## Streptomyces coelicolor SCO4490 Decarboxylase SCD69.10

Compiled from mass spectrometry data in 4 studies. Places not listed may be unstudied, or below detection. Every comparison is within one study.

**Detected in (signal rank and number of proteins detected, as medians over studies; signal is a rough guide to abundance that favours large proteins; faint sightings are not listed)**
• cultured cells  rank 650 of 1900 (4 studies, 390 to 1000)

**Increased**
• strain 2H1I vs wild type [Streptomyces coelicolor colonies grown on SFM agar]: 2.7× (n=3)
• strain 8H1B vs wild type [Streptomyces coelicolor colonies grown on SFM agar]: 1.6× (n=3)
• strain 9H1A vs wild type [Streptomyces coelicolor colonies grown on SFM agar]: 2.3× (n=3)
• strain 9H1B vs wild type [Streptomyces coelicolor colonies grown on SFM agar]: 1.8× (n=3)